Pseudomonas putida Ureidoglycolate lyase (allA) [P59285]

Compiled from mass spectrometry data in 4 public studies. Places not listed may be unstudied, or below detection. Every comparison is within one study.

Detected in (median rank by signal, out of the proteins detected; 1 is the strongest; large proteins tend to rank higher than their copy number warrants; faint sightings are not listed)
* cultured cells; no. 1400 of 2300 (4 studies, 1200 to 1800)

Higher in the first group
* CRISPRi PP_0813+PP_0814+PP_0815 vs control strain, in Pseudomonas putida KT2440 CRISPRi strains engineered for isoprenol production: 1.6-fold (n=3)

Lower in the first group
* 50 uM PQQ vs DMSO, start-phase culture, in Pseudomonas putida KT2440 cells: 2.2-fold (n=4)